**Ser-Ala**

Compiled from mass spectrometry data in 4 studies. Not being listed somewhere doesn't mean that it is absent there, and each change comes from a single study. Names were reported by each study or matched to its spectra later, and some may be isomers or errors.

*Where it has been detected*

jejunum lumen (Homo sapiens) — 1 study
cecal contents (Mus musculus) — 1 study
cecal contents (Mus musculus with Eggerthella lenta) — 1 study
large intestine contents (Mus musculus) — 1 study
large intestine contents (Mus musculus with Eggerthella lenta) — 1 study
small intestine contents (Mus musculus) — 1 study
small intestine contents (Mus musculus with Eggerthella lenta) — 1 study

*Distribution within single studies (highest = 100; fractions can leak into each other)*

Mus musculus: hypothalamus 100, midbrain 99, pons 98, medulla 85, down to olfactory bulb 33

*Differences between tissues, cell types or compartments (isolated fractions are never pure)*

cerebellum vs cerebral cortex, both 16 weeks old [Mus musculus]: 3.6-fold lower (n=16)
olfactory bulb vs cerebral cortex [brain regions of 92-week-old wild-type C57BL/6N mice]: 2.2-fold lower (n=15)